Title: Proteins in primary cardiomyocytes from male neonatal rat hearts, vehicle-treated (rows 1–285 of 3994)

Heart muscle cells were isolated from male rat pups on postnatal day 2, kept in culture and given vehicle only, as controls for a doxorubicin experiment. Doxorubicin is an anthracycline chemotherapy drug whose damage to the heart limits its use, and female sex is a risk factor in children. Proteins were quantified by label-free mass spectrometry.

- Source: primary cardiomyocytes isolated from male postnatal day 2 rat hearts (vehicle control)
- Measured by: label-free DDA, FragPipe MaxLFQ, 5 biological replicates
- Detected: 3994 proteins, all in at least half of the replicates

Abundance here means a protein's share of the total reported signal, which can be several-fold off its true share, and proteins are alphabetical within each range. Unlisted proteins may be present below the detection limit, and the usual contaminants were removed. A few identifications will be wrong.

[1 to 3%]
{"gene": "Actb", "accession": "A6K1N6", "protein_name": "Actin, beta, isoform CRA_a"}
{"gene": "Actg2", "accession": "A6IAN1", "protein_name": "Actin, gamma 2, isoform CRA_a"}
{"gene": "Atp5f1b", "accession": "A6KSA3", "protein_name": "ATP synthase subunit beta"}
{"gene": "Myl3", "accession": "A6I3G7", "protein_name": "Myosin light chain 3"}

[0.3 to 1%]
{"gene": "Actc1", "accession": "A6HP76", "description": "Actin alpha cardiac 1"}
{"gene": "Aldoa", "accession": "A6I9E6", "description": "Fructose-bisphosphate aldolase"}
{"gene": "Anxa5", "accession": "A0A8I6GGH9", "description": "Annexin"}
{"gene": "Atp5a1", "accession": "A6KMW3", "description": "ATP synthase subunit alpha"}
{"gene": "Atp5f1d", "accession": "A6K8Q6", "description": "ATP synthase F(1) complex subunit delta, mitochondrial"}
{"gene": "Atp5me", "accession": "A6KPF6", "description": "ATP synthase F(0) complex subunit e, mitochondrial"}
{"gene": "Atp5pd", "accession": "A6HKM5", "description": "ATP synthase peripheral stalk subunit d, mitochondrial"}
{"gene": "Atp5pf", "accession": "A6JL59", "description": "ATP synthase peripheral stalk subunit F6, mitochondrial"}
{"gene": "Atp5po", "accession": "A6JLH8", "description": "ATP synthase peripheral stalk subunit OSCP, mitochondrial"}
{"gene": "Calr", "accession": "A6IY70", "description": "Calreticulin"}
{"gene": "Cfl1", "accession": "A6HZ71", "description": "RCG48326, isoform CRA_a"}
{"gene": "Ckm", "accession": "A6J8N1", "description": "Creatine kinase M-type"}
{"gene": "Cox4i1", "accession": "A6IZM8", "description": "Cytochrome c oxidase subunit 4"}
{"gene": "Cox5a", "accession": "A6J4V5", "description": "Cytochrome c oxidase subunit 5A, mitochondrial"}
{"gene": "Cox5b", "accession": "A6INE7", "description": "Cytochrome c oxidase subunit 5B, mitochondrial"}
{"gene": "Cox6c", "accession": "A6HR20", "description": "Cytochrome c oxidase subunit 6C"}
{"gene": "Cryab", "accession": "A6J4F4", "description": "Alpha-crystallin B chain"}
{"gene": "Cycs", "accession": "A6K0M2", "description": "RCG52466"}
{"gene": "Dbi", "accession": "A6K7Y8", "description": "Acyl-CoA-binding protein"}
{"gene": "Des", "accession": "F7FLT5", "description": "Desmin"}
{"gene": "Eef1a1", "accession": "A6I1K3", "description": "Elongation factor 1-alpha"}
{"gene": "Eno1", "accession": "A0A9K3Y892", "description": "phosphopyruvate hydratase"}
{"gene": "Fabp3", "accession": "A6ISN9", "description": "Fatty acid binding protein 3"}
{"gene": "Gapdh", "accession": "A6ILS6", "description": "Glyceraldehyde-3-phosphate dehydrogenase"}
{"gene": "H1f2", "accession": "A6KLM3", "description": "RCG45246"}
{"gene": "H2ac20", "accession": "A6K357", "description": "Histone H2A"}
{"gene": "H2ac25", "accession": "A6HEW5", "description": "Histone H2A"}
{"gene": "H2bc12", "accession": "A6KNB6", "description": "Histone H2B"}
{"gene": "H2bu1", "accession": "A6HEW4", "description": "Histone H2B"}
{"gene": "Hsp90aa1", "accession": "A6KBM6", "description": "RCG27814, isoform CRA_b"}
{"gene": "Hspa5", "accession": "A6JUC7", "description": "Endoplasmic reticulum chaperone BIP"}
{"gene": "Hspa8", "accession": "A6J3Q9", "description": "Heat shock cognate 71 kDa protein"}
{"gene": "Hspb1", "accession": "A6J0A2", "description": "Heat shock protein beta-1"}
{"gene": "Hspd1", "accession": "A0A482IDN3", "description": "60 kDa heat shock protein, mitochondrial"}
{"gene": "Hspe1", "accession": "A6IP10", "description": "10 kDa heat shock protein, mitochondrial"}
{"gene": "Idh2", "accession": "A6JC81", "description": "Isocitrate dehydrogenase"}
{"gene": "Mb", "accession": "A0A1K0FUB2", "description": "Myoglobin"}
{"gene": "Mdh2", "accession": "A6J0B0", "description": "Malate dehydrogenase"}
{"gene": "Mlc2", "accession": "A6J1C0", "description": "Myosin regulatory light chain 2, ventricular/cardiac muscle isoform, isoform CRA_a"}
{"gene": "Myh6", "accession": "A6KGY0", "description": "Myosin-6"}
{"gene": "Myh7", "accession": "A6KGY1", "description": "Myosin-7"}
{"gene": "Myl10", "accession": "A6J069", "description": "Similar to myosin light chain 2, lymphocyte-specific (Predicted), isoform CRA_b"}
{"gene": "Ndufa4", "accession": "A0A8I6AQR1", "description": "Cytochrome c oxidase subunit NDUFA4"}
{"gene": "Nme2", "accession": "A6HI34", "description": "Nucleoside diphosphate kinase"}
{"gene": "P4hb", "accession": "A6HLE8", "description": "Protein disulfide-isomerase"}
{"gene": "Pdia3", "accession": "A6HPP0", "description": "Protein disulfide-isomerase"}
{"gene": "Pgk1", "accession": "A6IV43", "description": "Phosphoglycerate kinase"}
{"gene": "Ppia", "accession": "A6IKU0", "description": "Peptidyl-prolyl cis-trans isomerase"}
{"gene": "rCG_25255", "accession": "A6I1M0", "description": "Cytochrome c oxidase subunit 7A2, mitochondrial"}
{"gene": "rCG_29914", "accession": "A6ILL5", "description": "Triosephosphate isomerase"}
{"gene": "rCG_47672", "accession": "A6HZY8", "description": "RCG47672"}
{"gene": "S100a4", "accession": "A6J6P7", "description": "Protein S100"}
{"gene": "S100a6", "accession": "B2GVB1", "description": "Protein S100"}
{"gene": "Slc25a4", "accession": "F7FMU8", "description": "ADP/ATP translocase"}
{"gene": "Sod1", "accession": "A6JLB7", "description": "Superoxide dismutase"}
{"gene": "Sod2", "accession": "A6KP26", "description": "Superoxide dismutase"}
{"gene": "Tnnc1", "accession": "A6KG03", "description": "Troponin C, slow skeletal and cardiac muscles"}
{"gene": "Tnnt2", "accession": "A6ICH0", "description": "Troponin T, cardiac muscle"}
{"gene": "Tpm2", "accession": "Q5FVG5", "description": "Similar to tropomyosin 1, embryonic fibroblast-rat, isoform CRA_c"}
{"gene": "Tuba1c", "accession": "A6KCD2", "description": "Tubulin alpha chain"}
{"gene": "Tubb5", "accession": "A6KT85", "description": "Tubulin beta chain"}
{"gene": "Tubb6", "accession": "F7FF15", "description": "Tubulin beta chain"}
{"gene": "Vim", "accession": "A6JM43", "description": "Vimentin"}

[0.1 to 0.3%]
{"gene_name": "Acaa2", "protein_id": "A6KRG3", "protein": "Acetyl-Coenzyme A acyltransferase 2 (Mitochondrial 3-oxoacyl-Coenzyme A thiolase), isoform CRA_f"}
{"gene_name": "Aco2", "protein_id": "A6HT25", "protein": "Aconitate hydratase, mitochondrial"}
{"gene_name": "Actn2", "protein_id": "A6KN31", "protein": "F-actin cross-linking protein"}
{"gene_name": "Actn4", "protein_id": "A6J9M1", "protein": "RCG54533, isoform CRA_a"}
{"gene_name": "Anxa2", "protein_id": "A6KEW0", "protein": "Annexin"}
{"gene_name": "Atp1a1", "protein_id": "A6K3H7", "protein": "Sodium/potassium-transporting ATPase subunit alpha"}
{"gene_name": "Atp1b1", "protein_id": "A6IDE6", "protein": "Sodium/potassium-transporting ATPase subunit beta"}
{"gene_name": "Atp2a2", "protein_id": "A6J191", "protein": "Calcium-transporting ATPase"}
{"gene_name": "Atp5f1a", "protein_id": "A6KMW0", "protein": "ATP synthase subunit alpha"}
{"gene_name": "Atp5f1c", "protein_id": "Q6PCU0", "protein": "ATP synthase subunit gamma"}
{"gene_name": "Atp5f1e", "protein_id": "A6KL35", "protein": "ATP synthase F(1) complex subunit epsilon, mitochondrial"}
{"gene_name": "Atp5if1", "protein_id": "A6IST8", "protein": "ATPase inhibitor, mitochondrial"}
{"gene_name": "Atp5mk", "protein_id": "A6JHP6", "protein": "Upregulated during skeletal muscle growth 5, isoform CRA_b"}
{"gene_name": "Atp5pb", "protein_id": "A6HUP1", "protein": "ATP synthase subunit b"}
{"gene_name": "Btf3l6", "protein_id": "A6JGE1", "protein": "Transcription factor BTF3"}
{"gene_name": "Calm2", "protein_id": "A6JEH0", "protein": "Calmodulin 2, isoform CRA_a"}
{"gene_name": "Calu", "protein_id": "A6IEC5", "protein": "Calumenin"}
{"gene_name": "Canx", "protein_id": "A6HE13", "protein": "Calnexin"}
{"gene_name": "Cd59b", "protein_id": "A6HNT4", "protein": "CD59 glycoprotein"}
{"gene_name": "Ckb", "protein_id": "A6KBS5", "protein": "Creatine kinase B-type"}
{"gene_name": "Clic4", "protein_id": "A6IT49", "protein": "Chloride intracellular channel protein"}
{"gene_name": "Cox6b1", "protein_id": "A6JA04", "protein": "Cytochrome c oxidase subunit 6B1"}
{"gene_name": "Crip2", "protein_id": "A6KBY2", "protein": "Cysteine-rich protein 2"}
{"gene_name": "Csrp1", "protein_id": "A6ICG1", "protein": "Cysteine and glycine-rich protein 1"}
{"gene_name": "Csrp3", "protein_id": "A6JBF3", "protein": "Cysteine and glycine-rich protein 3"}
{"gene_name": "Ctsd", "protein_id": "A0A8I6AIK0", "protein": "Cathepsin D"}
{"gene_name": "Cyc1", "protein_id": "A6HS83", "protein": "Cytochrome c1, heme protein, mitochondrial"}
{"gene_name": "Dpysl2", "protein_id": "A6K6N4", "protein": "Dihydropyrimidinase-related protein 2"}
{"gene_name": "Dstn", "protein_id": "A6K737", "protein": "RCG27551, isoform CRA_b"}
{"gene_name": "Eef1b2", "protein_id": "A6IPG1", "protein": "Elongation factor 1-beta"}
{"gene_name": "Eef2", "protein_id": "A6K8B6", "protein": "Elongation factor 2"}
{"gene_name": "Eif5a", "protein_id": "A6HFW8", "protein": "Eukaryotic translation initiation factor 5A"}
{"gene_name": "Etfb", "protein_id": "A6JAH9", "protein": "Electron transfer flavoprotein subunit beta"}
{"gene_name": "Fh", "protein_id": "P14408", "protein": "Fumarate hydratase, mitochondrial"}
{"gene_name": "Fkbp1a", "protein_id": "A6KHI5", "protein": "peptidylprolyl isomerase"}
{"gene_name": "Got2", "protein_id": "A6JXY8", "protein": "Aspartate aminotransferase"}
{"gene_name": "Gyg1", "protein_id": "O08730", "protein": "Glycogenin-1"}
{"gene_name": "H1-5", "protein_id": "D3ZBN0", "protein": "Histone H1.5"}
{"gene_name": "Hadha", "protein_id": "A6HAE4", "protein": "Trifunctional enzyme subunit alpha, mitochondrial"}
{"gene_name": "Hint1", "protein_id": "P62959", "protein": "Adenosine 5'-monophosphoramidase HINT1"}
{"gene_name": "Hist1h2ail1", "protein_id": "A6KLL9", "protein": "Histone H3"}
{"gene_name": "Hist1h4b", "protein_id": "A6KLQ0", "protein": "Histone H4"}
{"gene_name": "Hnrnpa1", "protein_id": "A6KD00", "protein": "Heterogeneous nuclear ribonucleoprotein A1"}
{"gene_name": "Hnrnpa2b1", "protein_id": "A6K0N6", "protein": "Heterogeneous nuclear ribonucleoproteins A2/B1"}
{"gene_name": "Hnrnpa3", "protein_id": "A6HME5", "protein": "Heterogeneous nuclear ribonucleoprotein A3"}
{"gene_name": "Hnrnpab", "protein_id": "Q6NYB6", "protein": "Heterogeneous nuclear ribonucleoprotein A/B"}
{"gene_name": "Hnrnpk", "protein_id": "A6KAK1", "protein": "Heterogeneous nuclear ribonucleoprotein K"}
{"gene_name": "Hsp90b1", "protein_id": "Q66HD0", "protein": "Endoplasmin"}
{"gene_name": "Idh3a", "protein_id": "A6J4L7", "protein": "Isocitrate dehydrogenase"}
{"gene_name": "Itgb1", "protein_id": "A6KJ65", "protein": "Integrin beta"}
{"gene_name": "Ldhb", "protein_id": "A6IMU4", "protein": "L-lactate dehydrogenase"}
{"gene_name": "Lgals1", "protein_id": "A6HSN4", "protein": "Galectin"}
{"gene_name": "Lmna", "protein_id": "A6J680", "protein": "Prelamin-A/C"}
{"gene_name": "LOC100360522", "protein_id": "A6J567", "protein": "Large ribosomal subunit protein P1"}
{"gene_name": "Mdh1", "protein_id": "A6JQ40", "protein": "Malate dehydrogenase"}
{"gene_name": "Mif", "protein_id": "A0A0F7RQL3", "protein": "Macrophage migration inhibitory factor"}
{"gene_name": "Msn", "protein_id": "A6IQ37", "protein": "Moesin, isoform CRA_a"}
{"gene_name": "Myl12a", "protein_id": "A6KF95", "protein": "RCG35651, isoform CRA_a"}
{"gene_name": "Ncl", "protein_id": "A6JWH0", "protein": "Nucleolin"}
{"gene_name": "Ndufb10", "protein_id": "A6HCX0", "protein": "NADH dehydrogenase [ubiquinone] 1 beta subcomplex subunit 10"}
{"gene_name": "Ndufv2", "protein_id": "A6JRE2", "protein": "NADH dehydrogenase [ubiquinone] flavoprotein 2, mitochondrial"}
{"gene_name": "Npm1", "protein_id": "A6HDG2", "protein": "Nucleophosmin"}
{"gene_name": "Pdia6", "protein_id": "A6HAU2", "protein": "Protein disulfide-isomerase A6"}
{"gene_name": "Pebp1", "protein_id": "A6J1P0", "protein": "Phosphatidylethanolamine-binding protein 1"}
{"gene_name": "Pfn1", "protein_id": "A6HG86", "protein": "Profilin"}
{"gene_name": "Pgam1", "protein_id": "A6JH90", "protein": "Phosphoglycerate mutase"}
{"gene_name": "Phb1", "protein_id": "A6HIA7", "protein": "Prohibitin"}
{"gene_name": "Pkm", "protein_id": "A6J532", "protein": "Pyruvate kinase"}
{"gene_name": "Pln", "protein_id": "A6K492", "protein": "Phospholamban"}
{"gene_name": "Ppp2r1a", "protein_id": "F7EWM3", "protein": "Protein phosphatase 2 (Formerly 2A), regulatory subunit A (PR 65), alpha isoform, isoform CRA_a"}
{"gene_name": "Prdx1", "protein_id": "A6JZ89", "protein": "Peroxiredoxin-1"}
{"gene_name": "Prdx2", "protein_id": "A6IY46", "protein": "Peroxiredoxin-2"}
{"gene_name": "Prdx5", "protein_id": "A6HZI8", "protein": "Peroxiredoxin-5"}
{"gene_name": "Prdx6", "protein_id": "A6ID81", "protein": "Peroxiredoxin-6"}
{"gene_name": "rCG_41931", "protein_id": "A6KKT4", "protein": "Non-selective voltage-gated ion channel VDAC2"}
{"gene_name": "rCG_42490", "protein_id": "A6KSE2", "protein": "Myosin light polypeptide 6"}
{"gene_name": "rCG_42519", "protein_id": "A6KSC0", "protein": "Citrate synthase"}
{"gene_name": "rCG_42655", "protein_id": "A6K1E7", "protein": "ATP synthase F(0) complex subunit f, mitochondrial"}
{"gene_name": "rCG_43497", "protein_id": "A6JIZ1", "protein": "RCG43497, isoform CRA_a"}
{"gene_name": "rCG_53940", "protein_id": "A6JBD5", "protein": "L-lactate dehydrogenase"}
{"gene_name": "rCG_63044", "protein_id": "A6HV08", "protein": "RCG63044"}
{"gene_name": "rCG_63106", "protein_id": "A6KG89", "protein": "High mobility group protein B1"}
{"gene_name": "Rpl22", "protein_id": "A0A8I5Y921", "protein": "Large ribosomal subunit protein eL22"}
{"gene_name": "Rplp2", "protein_id": "A6HXX9", "protein": "Large ribosomal subunit protein P2"}
{"gene_name": "Rps20", "protein_id": "A6JFL5", "protein": "Small ribosomal subunit protein uS10"}
{"gene_name": "Rps21", "protein_id": "A6KMA7", "protein": "40S ribosomal protein S21"}
{"gene_name": "Rps25", "protein_id": "A6J3Z0", "protein": "40S ribosomal protein S25"}
{"gene_name": "Rps28", "protein_id": "A6KQI3", "protein": "Small ribosomal subunit protein eS28"}
{"gene_name": "Rpsa", "protein_id": "A6I3Z4", "protein": "Small ribosomal subunit protein uS2"}
{"gene_name": "Rtn4", "protein_id": "A6JQC1", "protein": "Reticulon"}
{"gene_name": "S100a10", "protein_id": "B3Y9H3", "protein": "Protein S100-A10"}
{"gene_name": "S100a11", "protein_id": "A6KMM4", "protein": "Protein S100"}
{"gene_name": "Sdhb", "protein_id": "P21913", "protein": "Succinate dehydrogenase [ubiquinone] iron-sulfur subunit, mitochondrial"}
{"gene_name": "Serpinh1", "protein_id": "A0A0G2JXI0", "protein": "Serpin H1"}
{"gene_name": "Slc25a3", "protein_id": "A0A0G2JYV5", "protein": "Solute carrier family 25 member 3"}
{"gene_name": "Slc25a5", "protein_id": "A6JMF9", "protein": "ADP/ATP translocase"}
{"gene_name": "Slmap", "protein_id": "A6KMJ1", "protein": "Sarcolemmal membrane-associated protein"}
{"gene_name": "Sorbs2", "protein_id": "A6JPQ9", "protein": "Arg/Abl-interacting protein ArgBP2, isoform CRA_b"}
{"gene_name": "Tagln", "protein_id": "A6J463", "protein": "Transgelin"}
{"gene_name": "Tagln2", "protein_id": "A6JG61", "protein": "Transgelin"}
{"gene_name": "Tnni3", "protein_id": "A6KNL9", "protein": "Troponin I, cardiac muscle"}
{"gene_name": "Tomm34", "protein_id": "A6JX57", "protein": "Mitochondrial import receptor subunit TOM34"}
{"gene_name": "Tpm1", "protein_id": "A0A096MIT6", "protein": "Tropomyosin 1, alpha, isoform CRA_h"}
{"gene_name": "Tpm4", "protein_id": "A6K9Q7", "protein": "Tropomyosin 4"}
{"gene_name": "Tpt1", "protein_id": "A6HTT6", "protein": "Translationally-controlled tumor protein"}
{"gene_name": "Tsc22d1", "protein_id": "A6HTV1", "protein": "TSC22 domain family protein 1"}
{"gene_name": "Tuba4a", "protein_id": "A6JVZ9", "protein": "Tubulin alpha chain"}
{"gene_name": "Tubb4b", "protein_id": "A6JT17", "protein": "Tubulin beta chain"}
{"gene_name": "Txn1", "protein_id": "A6KDU1", "protein": "Thioredoxin"}
{"gene_name": "Uba52", "protein_id": "Q6P7R7", "protein": "Ubiquitin-ribosomal protein eL40 fusion protein"}
{"gene_name": "Uqcrb", "protein_id": "K3W4V0", "protein": "Cytochrome b-c1 complex subunit 7"}
{"gene_name": "Uqcrc1", "protein_id": "A6I395", "protein": "Cytochrome b-c1 complex subunit 1, mitochondrial"}
{"gene_name": "Uqcrc2", "protein_id": "A6I8R0", "protein": "Cytochrome b-c1 complex subunit 2, mitochondrial"}
{"gene_name": "Uqcrfs1", "protein_id": "A6J7M2", "protein": "Cytochrome b-c1 complex subunit Rieske, mitochondrial"}
{"gene_name": "Vcl", "protein_id": "P85972", "protein": "Vinculin"}
{"gene_name": "Vdac1", "protein_id": "A6HEA9", "protein": "Non-selective voltage-gated ion channel VDAC1"}
{"gene_name": "Ywhae", "protein_id": "A6HGT4", "protein": "14-3-3 protein epsilon"}
{"gene_name": "Ywhag", "protein_id": "A6J0A1", "protein": "Tyrosine 3-monooxygenase/tryptophan 5-monooxygenase activation protein, gamma polypeptide"}
{"gene_name": "Ywhah", "protein_id": "A6IK71", "protein": "Tyrosine 3-monooxygenase/tryptophan 5-monooxygenase activation protein, eta polypeptide, isoform CRA_b"}
{"gene_name": "Ywhaz", "protein_id": "A6HR34", "protein": "Tyrosine 3-monooxygenase/tryptophan 5-monooxygenase activation protein, zeta polypeptide, isoform CRA_a"}

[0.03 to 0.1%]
{"gene_name": "Ak1", "accession": "A6JU73", "name": "Adenylate kinase isoenzyme 1"}
{"gene_name": "Aldh2", "accession": "A6J1D5", "name": "aldehyde dehydrogenase (NAD(+))"}
{"gene_name": "Anxa1", "accession": "A6I0K9", "name": "Annexin"}
{"gene_name": "Anxa6", "accession": "Q6IMZ3", "name": "Annexin"}
{"gene_name": "Arhgdia", "accession": "A6HLF5", "name": "Rho GDP-dissociation inhibitor 1"}
{"gene_name": "Atp5mg", "accession": "Q6PDU7", "name": "ATP synthase F(0) complex subunit g, mitochondrial"}
{"gene_name": "Bsg", "accession": "A6K8Y4", "name": "Basigin"}
{"gene_name": "C1qbp", "accession": "A6HGB2", "name": "Complement component 1 Q subcomponent-binding protein, mitochondrial"}
{"gene_name": "Carhsp1", "accession": "A6K4L7", "name": "Calcium regulated heat stable protein 1, isoform CRA_a"}
{"gene_name": "Casq2", "accession": "A6K3I5", "name": "Calsequestrin"}
{"gene_name": "Cavin1", "accession": "A6HJ65", "name": "Polymerase I and transcript release factor (Predicted)"}
{"gene_name": "Cbr1", "accession": "A6JLM2", "name": "Carbonyl reductase (NADPH)"}
{"gene_name": "Cd99", "accession": "B4F7A5", "name": "Cd99 protein"}
{"gene_name": "Cfl2", "accession": "A6HBL2", "name": "Cofilin 2, muscle (Predicted), isoform CRA_b"}
{"gene_name": "Chchd3", "accession": "A6IEK5", "name": "Coiled-coil-helix-coiled-coil-helix domain containing 3 (Predicted), isoform CRA_a"}
{"gene_name": "Cisd1", "accession": "B0K020", "name": "CDGSH iron-sulfur domain-containing protein 1"}
{"gene_name": "Ckap4", "accession": "A6IFF5", "name": "Cytoskeleton-associated protein 4 (Predicted)"}
{"gene_name": "Clic1", "accession": "Q6MG61", "name": "Chloride intracellular channel protein 1"}
{"gene_name": "Clu", "accession": "A6K6L1", "name": "Clusterin"}
{"gene_name": "Cstb", "accession": "A6JK25", "name": "Cystatin-B"}
{"gene_name": "Ctnna1", "accession": "F7F7X1", "name": "Catenin alpha-1"}
{"gene_name": "Ddt", "accession": "A0A0F7RQJ6", "name": "D-dopachrome decarboxylase"}
{"gene_name": "Dld", "accession": "A6HB44", "name": "Dihydrolipoyl dehydrogenase"}
{"gene_name": "Dlst", "accession": "A6JE02", "name": "Dihydrolipoyllysine-residue succinyltransferase component of 2-oxoglutarate dehydrogenase complex, mitochondrial"}
{"gene_name": "Eef1d", "accession": "Q68FR9", "name": "Elongation factor 1-delta"}
{"gene_name": "Eef1g", "accession": "A6HZY2", "name": "Elongation factor 1-gamma"}
{"gene_name": "Eif4a1", "accession": "A0A8I6A0E5", "name": "RNA helicase"}
{"gene_name": "Etfa", "accession": "A6J4P6", "name": "Electron transfer flavoprotein subunit alpha"}
{"gene_name": "Fabp5", "accession": "A6IH50", "name": "Fatty acid binding protein 5, epidermal"}
{"gene_name": "Fhl2", "accession": "A6INR3", "name": "Four and a half LIM domains 2, isoform CRA_a"}
{"gene_name": "Gpi", "accession": "A6JA88", "name": "Glucose-6-phosphate isomerase"}
{"gene_name": "Gpnmb", "accession": "A6K0K2", "name": "Transmembrane glycoprotein NMB"}
{"gene_name": "H1f4", "accession": "A6KLN4", "name": "H1 histone family, member 4"}
{"gene_name": "Hnrnpd", "accession": "Q9JJ54", "name": "Heterogeneous nuclear ribonucleoprotein D0"}
{"gene_name": "Hnrnpf", "accession": "A6IL49", "name": "Heterogeneous nuclear ribonucleoprotein F, isoform CRA_a"}
{"gene_name": "Hnrnph2", "accession": "A6IVG4", "name": "Similar to Murine homolog of human ftp-3, isoform CRA_a"}
{"gene_name": "Hspa9a_predicted", "accession": "A6J2W9", "name": "Heat shock 70kDa protein 9A (Predicted)"}
{"gene_name": "Hspb2", "accession": "A6J4F3", "name": "Heat shock protein beta-2"}
{"gene_name": "Hspb7", "accession": "B5DFG4", "name": "Heat shock protein beta-7"}
{"gene_name": "Immt", "accession": "A6IA90", "name": "MICOS complex subunit MIC60"}
{"gene_name": "Lamp1", "accession": "A6IWJ4", "name": "Lysosome-associated membrane glycoprotein 1"}
{"gene_name": "Lgals3", "accession": "A6KE46", "name": "Galectin"}
{"gene_name": "Lmnb1", "accession": "A6IX67", "name": "Lamin-B1"}
{"gene_name": "Lrrc59", "accession": "A6HI59", "name": "Leucine-rich repeat-containing protein 59"}
{"gene_name": "Map4", "accession": "A6I3D0", "name": "Microtubule-associated protein"}
{"gene_name": "Naca_predicted", "accession": "A6KS99", "name": "Nascent-polypeptide-associated complex alpha polypeptide (Predicted), isoform CRA_c"}
{"gene_name": "Ndufa13", "accession": "A6KAA1", "name": "NADH dehydrogenase [ubiquinone] 1 alpha subcomplex subunit 13"}
{"gene_name": "Ndufa2", "accession": "A6J329", "name": "NADH dehydrogenase [ubiquinone] 1 alpha subcomplex subunit 2"}
{"gene_name": "Ndufa8", "accession": "A6JUG4", "name": "NADH dehydrogenase [ubiquinone] 1 alpha subcomplex subunit 8"}
{"gene_name": "Ndufab1", "accession": "A6I8V9", "name": "Acyl carrier protein"}
{"gene_name": "Ndufb1", "accession": "A6JEJ6", "name": "NADH dehydrogenase [ubiquinone] 1 beta subcomplex subunit 1"}
{"gene_name": "Ndufb11", "accession": "A6JZT7", "name": "NADH dehydrogenase [ubiquinone] 1 beta subcomplex subunit 11, mitochondrial"}
{"gene_name": "Ndufb8", "accession": "B2RYU4", "name": "NADH dehydrogenase [ubiquinone] 1 beta subcomplex subunit 8, mitochondrial"}
{"gene_name": "Ndufs1", "accession": "A6IPF8", "name": "NADH-ubiquinone oxidoreductase 75 kDa subunit, mitochondrial"}
{"gene_name": "Ndufs6", "accession": "A6JUY2", "name": "NADH dehydrogenase [ubiquinone] iron-sulfur protein 6, mitochondrial"}
{"gene_name": "Nppa", "accession": "B0BMW5", "name": "Natriuretic peptides A"}
{"gene_name": "Park7", "accession": "A6IUE4", "name": "Parkinson disease protein 7 homolog"}
{"gene_name": "Pcbp1", "accession": "A6IAY0", "name": "Similar to Pol(YrC)-binding protein 1 (Alpha-CP1) (HnRNP-E1) (Predicted)"}
{"gene_name": "Pdlim1", "accession": "A6JH56", "name": "PDZ and LIM domain 1 (Elfin), isoform CRA_a"}
{"gene_name": "Pdlim3", "accession": "A6JPQ8", "name": "PDZ and LIM domain protein 3"}
{"gene_name": "Pdlim5", "accession": "A6HW58", "name": "RCG28661, isoform CRA_c"}
{"gene_name": "Ppib", "accession": "A6J5H1", "name": "Peptidyl-prolyl cis-trans isomerase"}
{"gene_name": "Prdx3", "accession": "A6JIB1", "name": "Thioredoxin-dependent peroxide reductase, mitochondrial"}
{"gene_name": "Psma5", "accession": "F7FLA6", "name": "Proteasome subunit alpha type"}
{"gene_name": "Psme1", "accession": "F7F0J8", "name": "Proteasome activator complex subunit 1"}
{"gene_name": "Ptma", "accession": "A6JWI4", "name": "Prothymosin alpha"}
{"gene_name": "Rab11b", "accession": "A6KQH9", "name": "small monomeric GTPase"}
{"gene_name": "rCG_27960", "accession": "A6IED6", "name": "RCG27960"}
{"gene_name": "rCG_34378", "accession": "A6HCW0", "name": "Small ribosomal subunit protein uS5"}
{"gene_name": "rCG_45607", "accession": "A6JTU1", "name": "Spectrin alpha chain, non-erythrocytic 1"}
{"gene_name": "rCG_45635", "accession": "A6JTU5", "name": "Protein SET"}
{"gene_name": "rCG_52888", "accession": "A6IR87", "name": "NADH dehydrogenase [ubiquinone] 1 beta subcomplex subunit 4"}
{"gene_name": "rCG_61652", "accession": "A6HCI4", "name": "RCG61652, isoform CRA_a"}
{"gene_name": "RGD1565768_predicted", "accession": "A6JI36", "name": "Similar to actin-binding LIM protein 1 long isoform (Predicted), isoform CRA_a"}
{"gene_name": "Rhoa", "accession": "A6I347", "name": "Ras homolog gene family, member A"}
{"gene_name": "Rnh1", "accession": "F7F8M8", "name": "Ribonuclease inhibitor"}
{"gene_name": "Rpl12", "accession": "B2RYU2", "name": "Large ribosomal subunit protein uL11"}
{"gene_name": "Rpl31", "accession": "A6INL0", "name": "Large ribosomal subunit protein eL31"}
{"gene_name": "Rplp0", "accession": "A6J1T4", "name": "60S acidic ribosomal protein P0"}
{"gene_name": "Rps10", "accession": "A6JJM8", "name": "Small ribosomal subunit protein eS10"}
{"gene_name": "Rps12", "accession": "Q6PDW1", "name": "40S ribosomal protein S12"}
{"gene_name": "Rps14", "accession": "A6IXC8", "name": "Small ribosomal subunit protein uS11"}
{"gene_name": "Rps18l1", "accession": "A6JJH6", "name": "Small ribosomal subunit protein uS13"}
{"gene_name": "Rps5", "accession": "F7FP79", "name": "Small ribosomal subunit protein uS7"}
{"gene_name": "Scp2", "accession": "A6JYU0", "name": "Sterol carrier protein 2"}
{"gene_name": "Serbp1", "accession": "A6KF47", "name": "Serpine1 mRNA binding protein 1, isoform CRA_c"}
{"gene_name": "Srsf1", "accession": "A6HHW7", "name": "Serine/arginine-rich splicing factor 1"}
{"gene_name": "Srsf2", "accession": "A6HL00", "name": "Serine/arginine-rich splicing factor 2"}
{"gene_name": "Stip1", "accession": "A6HZN1", "name": "Stress-induced-phosphoprotein 1"}
{"gene_name": "Sumo3", "accession": "A6JK80", "name": "Small ubiquitin-related modifier 2"}
{"gene_name": "Timm8a1", "accession": "A6IVF6", "name": "Mitochondrial import inner membrane translocase subunit"}
{"gene_name": "Tln1", "accession": "A6IJ31", "name": "RCG55135, isoform CRA_a"}
{"gene_name": "Uqcr10", "accession": "A0A9K3Y7E2", "name": "Complex III subunit 9"}
{"gene_name": "Uqcrq", "accession": "A6HEC7", "name": "Cytochrome b-c1 complex subunit 8"}
{"gene_name": "Vcp", "accession": "A6IIZ6", "name": "Transitional endoplasmic reticulum ATPase"}
{"gene_name": "Vdac3", "accession": "A6IW66", "name": "Non-selective voltage-gated ion channel VDAC3"}
{"gene_name": "Ywhaq", "accession": "A6HAW8", "name": "14-3-3 protein theta"}
{"gene_name": "Zyx", "accession": "A6IF73", "name": "Zyxin"}

Sarcomere components (ventricular myosin light chains, desmin, cardiac troponins C and T, Myh7), myoglobin and subunits of ATP synthase and cytochrome c oxidase dominate, as expected for contracting heart cells. Vimentin and S100a4 also rank highly; neonatal cardiomyocyte preparations usually carry some fibroblasts, which contribute these proteins.